VIT_13s0067g01840, Ferritin, Vitis vinifera

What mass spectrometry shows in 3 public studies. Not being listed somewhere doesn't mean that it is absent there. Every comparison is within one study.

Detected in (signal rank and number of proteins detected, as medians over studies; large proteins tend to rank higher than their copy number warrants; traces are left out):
• berry skin; no. 120 of 1000 (1 study)
• berry mesocarp; no. 190 of 1400 (1 study)
• berry skin (Vitis vinifera with Vitis berlandieri with Vitis riparia); no. 170 of 1000 (1 study)
• leaf; no. 420 of 2900 (1 study)
• leaf (Vitis vinifera with Grapevine red blotch virus); no. 480 of 3000 (1 study)
• leaf petiole; no. 600 of 3900 (1 study)
• leaf petiole (Vitis vinifera with Grapevine red blotch virus); no. 640 of 4000 (1 study)
• berry skin (Vitis vinifera with Vitis labrusca); no. 300 of 820 (1 study)
• young leaf (Vitis vinifera with Grapevine red blotch virus); no. 710 of 2400 (1 study)
• young leaf; no. 1000 of 2400 (1 study)